Danio rerio nop14 Nop14-like

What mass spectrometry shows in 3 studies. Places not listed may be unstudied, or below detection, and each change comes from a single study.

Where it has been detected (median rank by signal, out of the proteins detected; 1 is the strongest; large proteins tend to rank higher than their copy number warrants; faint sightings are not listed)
PAC2 cells — #2600 of 6400 (1 study)
larval trunk — #2800 of 5700 (1 study)
liver — #2800 of 5200 (1 study)

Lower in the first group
zebrafish PAC2 embryonic cell line cultured cells | day 14 (stationary phase) vs day 8 (exponential phase) | 1.7x (n=4)
zebrafish PAC2 embryonic cell line cultured cells | day 28 (late stationary phase) vs day 4 (early exponential phase) | 2x (n=3)
zebrafish PAC2 embryonic cell line cultured cells | day 18 (early stationary phase) vs day 7 (mid-exponential phase) | 1.9x (n=3)